KPNA7, Importin subunit alpha-8 in Bos taurus [C1JZ66]

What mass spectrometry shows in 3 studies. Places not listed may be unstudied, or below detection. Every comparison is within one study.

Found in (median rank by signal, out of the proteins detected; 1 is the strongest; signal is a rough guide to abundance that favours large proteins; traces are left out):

  4-6 cell embryo: no. 180 of 1600 (1 study)
  8-12 cell embryo: no. 230 of 1600 (1 study)
  embryo: no. 250 of 1700 (1 study)
  oocytes: no. 250 of 840 (1 study)
  blastocyst: no. 1200 of 2000 (1 study)

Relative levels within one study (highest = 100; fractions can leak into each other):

  4-6 cell embryo 100, 8-12 cell embryo 81, blastocyst 19

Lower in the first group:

  blastocyst vs 8-12 cell stage, in pools of 4 in vivo-developed embryos from Holstein donor cows: quantified only in 8-12 cell (n=4)